**TG 20:4_18:0_18:2**

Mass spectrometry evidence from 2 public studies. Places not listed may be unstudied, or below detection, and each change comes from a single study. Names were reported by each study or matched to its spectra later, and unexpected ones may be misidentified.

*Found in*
• blood plasma (Homo sapiens)  1 study
• lung (Mus musculus)  1 study
• lung (Mus musculus with Mycobacterium tuberculosis)  1 study

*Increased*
• diabetic kidney disease vs healthy control, in blood plasma of adult human donors: 1.7× (n=15)